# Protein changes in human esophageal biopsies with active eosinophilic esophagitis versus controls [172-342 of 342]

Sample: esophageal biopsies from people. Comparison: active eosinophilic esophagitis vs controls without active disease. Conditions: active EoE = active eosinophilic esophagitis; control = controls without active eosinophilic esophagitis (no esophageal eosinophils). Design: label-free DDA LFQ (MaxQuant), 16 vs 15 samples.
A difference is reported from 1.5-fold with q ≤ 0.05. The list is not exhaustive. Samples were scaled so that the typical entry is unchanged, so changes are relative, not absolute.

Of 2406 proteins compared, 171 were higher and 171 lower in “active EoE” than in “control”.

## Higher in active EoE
ACSL3 – Fatty acid CoA ligase Acsl3 — 1.9-fold, 13/13 agree
EHD3 – EH domain-containing protein 3 — 1.9-fold, 16/16 agree
ATP2B4 – Plasma membrane calcium-transporting ATPase 4 — 1.9-fold, 14/15 agree
CNN2 – Calponin-2 — 1.9-fold, 16/16 agree
HCFC1 – Host cell factor 1 — 1.8-fold, 16/16 agree
AP2B1 – AP-2 complex subunit beta — 1.8-fold, 7/8 agree
Ipo7 – Importin-7 — 1.8-fold, 8/8 agree
LGALS1 – Galectin-1 — 1.8-fold, 15/16 agree
H1-3 – Histone H1.3 — 1.8-fold, 16/16 agree
CLIC4 – Chloride intracellular channel protein 4 — 1.8-fold, 14/16 agree
NUCB1 – Nucleobindin-1 — 1.8-fold, 15/16 agree
SRP72 – Signal recognition particle subunit SRP72 — 1.8-fold, 11/13 agree
GBP2 – Guanylate-binding protein 2 — 1.8-fold, 11/12 agree
SEC24B – Protein transport protein Sec24B — 1.8-fold, 8/9 agree
CYRIB – CYFIP-related Rac1 interactor B — 1.8-fold, 16/16 agree
STX12 – Syntaxin-12 — 1.8-fold, 15/16 agree
ITGB4 – Integrin beta-4 — 1.8-fold, 13/14 agree
LASP1 – LIM and SH3 domain protein 1 — 1.8-fold, 16/16 agree
VASP – Vasodilator-stimulated phosphoprotein — 1.8-fold, 15/16 agree
FAM3C – Protein FAM3C — 1.8-fold, 12/13 agree
MCM3 – DNA replication licensing factor MCM3 — 1.8-fold, 12/16 agree
SMC1A – Structural maintenance of chromosomes protein 1A — 1.7-fold, 15/16 agree
SEPTIN11 – Septin-11 — 1.7-fold, 14/16 agree
PRPF8 – Pre-mRNA-processing-splicing factor 8 — 1.7-fold, 15/16 agree
DDX21 – Nucleolar RNA helicase 2 — 1.7-fold, 15/16 agree
VIM – Vimentin — 1.7-fold, 16/16 agree
SRRT – Serrate RNA effector molecule homolog — 1.7-fold, 15/16 agree
POLDIP3 – Polymerase delta-interacting protein 3 — 1.7-fold, 15/16 agree
HMGN2 – Non-histone chromosomal protein HMG-17 — 1.7-fold, 15/16 agree
ADAM10 – Disintegrin and metalloproteinase domain-containing protein 10 — 1.7-fold, 13/15 agree
MCM6 – DNA replication licensing factor MCM6 — 1.7-fold, 13/15 agree
SERPINH1 – Serpin H1 — 1.7-fold, 14/16 agree
EFHD2 – EF-hand domain-containing protein D2 — 1.7-fold, 13/16 agree
FLNA – Filamin-A — 1.7-fold, 14/16 agree
NFKB1 – Nuclear factor NF-kappa-B p105 subunit — 1.7-fold, 16/16 agree
ARPC1B – Actin-related protein 2/3 complex subunit 1B — 1.7-fold, 16/16 agree
ZC3H4 – Zinc finger CCCH domain-containing protein 4 — 1.7-fold, 14/15 agree
DDX5 – Probable ATP-dependent RNA helicase DDX5 — 1.7-fold, 16/16 agree
SERPINC1 – Antithrombin-III — 1.7-fold, 16/16 agree
MCM4 – DNA replication licensing factor MCM4 — 1.7-fold, 16/16 agree
STMN1 – Stathmin — 1.7-fold, 14/16 agree
SAE1 – SUMO-activating enzyme subunit 1 — 1.7-fold, 15/16 agree
SH2D4A – SH2 domain-containing protein 4A — 1.7-fold, 13/15 agree
AIMP2 – Aminoacyl tRNA synthase complex-interacting multifunctional protein 2 — 1.7-fold, 14/16 agree
XRN2 – 5'-3' exoribonuclease 2 — 1.7-fold, 15/16 agree
SF3B6 – Splicing factor 3B subunit 6 — 1.7-fold, 8/8 agree
AIP – AH receptor-interacting protein — 1.7-fold, 13/15 agree
HMGN4 – High mobility group nucleosome-binding domain-containing protein 4 — 1.6-fold, 14/16 agree
ZYX – Zyxin — 1.6-fold, 14/16 agree
PRPF6 – Pre-mRNA-processing factor 6 — 1.6-fold, 14/16 agree
SERPINB2 – Plasminogen activator inhibitor 2 — 1.6-fold, 14/16 agree
PRPF19 – Pre-mRNA-processing factor 19 — 1.6-fold, 15/16 agree
SEPTIN9 – Septin-9 — 1.6-fold, 15/16 agree
SMARCC2 – SWI/SNF complex subunit SMARCC2 — 1.6-fold, 14/16 agree
HEXB – Beta-hexosaminidase subunit beta — 1.6-fold, 9/11 agree
SPCS2 – Signal peptidase complex subunit 2 — 1.6-fold, 13/15 agree
ACOT7 – Cytosolic acyl coenzyme A thioester hydrolase — 1.6-fold, 15/16 agree
NOLC1 – Nucleolar and coiled-body phosphoprotein 1 — 1.6-fold, 14/16 agree
DUT – Deoxyuridine 5'-triphosphate nucleotidohydrolase, mitochondrial — 1.6-fold, 14/16 agree
NASP – Nuclear autoantigenic sperm protein — 1.6-fold, 16/16 agree
CHCHD3 – MICOS complex subunit MIC19 — 1.6-fold, 14/16 agree
DNAJC13 – DnaJ homolog subfamily C member 13 — 1.6-fold, 8/8 agree
S100A4 – Protein S100-A4 — 1.6-fold, 16/16 agree
LTA4H – Leukotriene A-4 hydrolase — 1.6-fold, 13/16 agree
PSME2 – Proteasome activator complex subunit 2 — 1.6-fold, 15/16 agree
IFI16 – Gamma-interferon-inducible protein 16 — 1.6-fold, 16/16 agree
PDS5A – Sister chromatid cohesion protein PDS5 homolog A — 1.6-fold, 15/16 agree
TCEA1 – Transcription elongation factor A protein 1 — 1.6-fold, 13/16 agree
SRM – Spermidine synthase — 1.6-fold, 12/14 agree
MCM5 – DNA replication licensing factor MCM5 — 1.6-fold, 13/14 agree
MYO1E – Unconventional myosin-Ie — 1.6-fold, 15/16 agree
SAMHD1 – Deoxynucleoside triphosphate triphosphohydrolase SAMHD1 — 1.6-fold, 15/16 agree
NPTN – Neuroplastin — 1.6-fold, 11/13 agree
EHD2 – EH domain-containing protein 2 — 1.6-fold, 15/15 agree
MRPL15 – Large ribosomal subunit protein uL15m — 1.6-fold, 13/15 agree
TBCB – Tubulin-folding cofactor B — 1.5-fold, 14/14 agree
H1-10 – Histone H1.10 — 1.5-fold, 14/16 agree
DPYSL2 – Dihydropyrimidinase-related protein 2 — 1.5-fold, 14/16 agree
PHF5A – PHD finger-like domain-containing protein 5A — 1.5-fold, 16/16 agree
NUP93 – Nuclear pore complex protein Nup93 — 1.5-fold, 14/16 agree
RHOG – Rho-related GTP-binding protein RhoG — 1.5-fold, 15/16 agree
TIAL1 – Nucleolysin TIAR — 1.5-fold, 12/14 agree
PACSIN2 – Protein kinase C and casein kinase substrate in neurons protein 2 — 1.5-fold, 16/16 agree
RANGAP1 – Ran GTPase-activating protein 1 — 1.5-fold, 15/15 agree
RPA1 – Replication protein A 70 kDa DNA-binding subunit — 1.5-fold, 16/16 agree

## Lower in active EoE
MTPN – Myotrophin — 2.1-fold, 16/16 agree
PLCD1 – 1-phosphatidylinositol 4,5-bisphosphate phosphodiesterase delta-1 — 2.1-fold, 10/12 agree
AK4 – Adenylate kinase 4, mitochondrial — 2.1-fold, 10/10 agree
UGDH – UDP-glucose 6-dehydrogenase — 2.1-fold, 14/16 agree
ARG1 – Arginase-1 — 2.1-fold, 10/12 agree
GBP6 – Guanylate-binding protein 6 — 2.1-fold, 15/16 agree
BICDL2 – BICD family-like cargo adapter 2 — 2-fold, 15/16 agree
SPINK5 – Serine protease inhibitor Kazal-type 5 — 2-fold, 15/16 agree
ADH7 – All-trans-retinol dehydrogenase [NAD(+)] ADH7 — 2-fold, 15/16 agree
EPS8L2 – Epidermal growth factor receptor kinase substrate 8-like protein 2 — 2-fold, 16/16 agree
S100A16 – Protein S100-A16 — 2-fold, 14/16 agree
ENDOD1 – Endonuclease domain-containing 1 protein — 2-fold, 9/9 agree
NQO1 – NAD(P)H dehydrogenase [quinone] 1 — 2-fold, 8/8 agree
TP53I3 – Quinone oxidoreductase PIG3 — 2-fold, 7/7 agree
PKP3 – Plakophilin-3 — 2-fold, 16/16 agree
CES2 – Cocaine esterase — 2-fold, 15/16 agree
COA3 – Cytochrome c oxidase assembly factor 3 homolog, mitochondrial — 1.9-fold, 6/7 agree
KRT10 – Keratin, type I cytoskeletal 10 — 1.9-fold, 14/16 agree
LRG1 – Leucine-rich alpha-2-glycoprotein — 1.9-fold, 11/12 agree
MAPK13 – Mitogen-activated protein kinase 13 — 1.9-fold, 7/7 agree
PTGR1 – Prostaglandin reductase 1 — 1.9-fold, 15/16 agree
RELCH – RAB11-binding protein RELCH — 1.9-fold, 11/14 agree
SPTBN2 – Spectrin beta chain, non-erythrocytic 2 — 1.9-fold, 15/16 agree
TUBA4A – Tubulin alpha-4A chain — 1.9-fold, 14/16 agree
PRDX5 – Peroxiredoxin-5, mitochondrial — 1.9-fold, 16/16 agree
PKP1 – Plakophilin-1 — 1.9-fold, 16/16 agree
PGD – 6-phosphogluconate dehydrogenase, decarboxylating — 1.9-fold, 15/16 agree
PRXL2A – Peroxiredoxin-like 2A — 1.9-fold, 12/14 agree
AACS – Acetoacetyl-CoA synthetase — 1.9-fold, 7/8 agree
SULT2B1 – Sulfotransferase 2B1 — 1.8-fold, 11/13 agree
TPD52L1 – Tumor protein D53 — 1.8-fold, 16/16 agree
ANXA1 – Annexin A1 — 1.8-fold, 15/16 agree
NPEPPS – Puromycin-sensitive aminopeptidase — 1.8-fold, 16/16 agree
CRYBG2 – Beta/gamma crystallin domain-containing protein 2 — 1.8-fold, 16/16 agree
PDLIM2 – PDZ and LIM domain protein 2 — 1.8-fold, 16/16 agree
EVPL – Envoplakin — 1.8-fold, 16/16 agree
OSBPL8 – Oxysterol-binding protein-related protein 8 — 1.8-fold, 9/9 agree
AFDN – Afadin — 1.8-fold, 16/16 agree
MAB21L4 – Protein mab-21-like 4 — 1.8-fold, 13/16 agree
ESRP1 – Epithelial splicing regulatory protein 1 — 1.8-fold, 14/16 agree
AHNAK2 – Protein AHNAK2 — 1.8-fold, 13/16 agree
PMVK – Phosphomevalonate kinase — 1.8-fold, 16/16 agree
ADIRF – Adipogenesis regulatory factor — 1.8-fold, 13/16 agree
C6orf132 – Uncharacterized protein C6orf132 — 1.7-fold, 16/16 agree
CRYBG1 – Beta/gamma crystallin domain-containing protein 1 — 1.7-fold, 16/16 agree
SH3GLB2 – Endophilin-B2 — 1.7-fold, 15/15 agree
STARD10 – START domain-containing protein 10 — 1.7-fold, 6/6 agree
TUFT1 – Tuftelin — 1.7-fold, 8/8 agree
CROCC – Rootletin — 1.7-fold, 12/12 agree
PYGB – Glycogen phosphorylase, brain form — 1.7-fold, 15/16 agree
ENSA – Alpha-endosulfine — 1.7-fold, 13/16 agree
CYB5A – Cytochrome b5 — 1.7-fold, 9/10 agree
PRSS27 – Serine protease 27 — 1.7-fold, 12/14 agree
CD59 – CD59 glycoprotein — 1.7-fold, 16/16 agree
ACADVL – Very long-chain specific acyl-CoA dehydrogenase, mitochondrial — 1.7-fold, 14/16 agree
TACC2 – Transforming acidic coiled-coil-containing protein 2 — 1.7-fold, 15/16 agree
LGALS7 – Galectin-7 — 1.7-fold, 12/16 agree
ANXA2 – Annexin A2 — 1.7-fold, 14/16 agree
S100A14 – Protein S100-A14 — 1.6-fold, 14/16 agree
NAPA – Alpha-soluble NSF attachment protein — 1.6-fold, 14/16 agree
FAM162A – Protein FAM162A — 1.6-fold, 13/14 agree
OXCT1 – Succinyl-CoA:3-ketoacid coenzyme A transferase 1, mitochondrial — 1.6-fold, 15/16 agree
AHNAK – Neuroblast differentiation-associated protein AHNAK — 1.6-fold, 15/16 agree
CCDC6 – Coiled-coil domain-containing protein 6 — 1.6-fold, 15/16 agree
SHMT1 – Serine hydroxymethyltransferase, cytosolic — 1.6-fold, 15/16 agree
KLK11 – Kallikrein-11 — 1.6-fold, 11/12 agree
BLMH – Bleomycin hydrolase — 1.6-fold, 12/13 agree
CSK – Tyrosine-protein kinase CSK — 1.6-fold, 15/16 agree
TSTD1 – Thiosulfate:glutathione sulfurtransferase — 1.6-fold, 11/15 agree
DSP – Desmoplakin — 1.6-fold, 16/16 agree
PPP1R13L – RelA-associated inhibitor — 1.6-fold, 16/16 agree
SPINT1 – Kunitz-type protease inhibitor 1 — 1.6-fold, 13/16 agree
NAMPT – Nicotinamide phosphoribosyltransferase — 1.6-fold, 15/16 agree
HSPB1 – Heat shock protein beta-1 — 1.6-fold, 14/16 agree
SCP2 – Sterol carrier protein 2 — 1.6-fold, 15/16 agree
TMOD3 – Tropomodulin-3 — 1.6-fold, 16/16 agree
GRN – Progranulin — 1.6-fold, 15/16 agree
TECR – Very-long-chain enoyl-CoA reductase — 1.6-fold, 16/16 agree
HIGD1A – HIG1 domain family member 1A, mitochondrial — 1.5-fold, 13/14 agree
CBR3 – Carbonyl reductase [NADPH] 3 — 1.5-fold, 15/16 agree
CPNE3 – Copine-3 — 1.5-fold, 14/16 agree
TRIM29 – Tripartite motif-containing protein 29 — 1.5-fold, 15/16 agree
MVD – Diphosphomevalonate decarboxylase — 1.5-fold, 13/13 agree
TOM1L2 – TOM1-like protein 2 — 1.5-fold, 14/16 agree
CBR1 – Carbonyl reductase [NADPH] 1 — 1.5-fold, 15/16 agree
JUP – Junction plakoglobin — 1.5-fold, 16/16 agree